# DG 37:5

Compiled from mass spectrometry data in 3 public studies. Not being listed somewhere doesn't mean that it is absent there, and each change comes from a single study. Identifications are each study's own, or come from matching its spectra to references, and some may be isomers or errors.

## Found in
• liver (Mus musculus)  1 study
• macrophages (Mus musculus)  1 study
• inguinal adipose tissue (Mus musculus)  1 study
• perigonadal adipose tissue (Mus musculus)  1 study